ARMH3 – Armadillo like helical domain containing 3 in Bos taurus

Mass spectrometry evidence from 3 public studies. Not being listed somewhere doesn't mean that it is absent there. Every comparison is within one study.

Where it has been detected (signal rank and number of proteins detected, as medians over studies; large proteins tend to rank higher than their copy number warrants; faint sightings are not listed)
granulosa cells; #2200 of 4100 (1 study)
submandibular gland; #2000 of 3100 (1 study)
arcuate nucleus; #2400 of 4300 (1 study)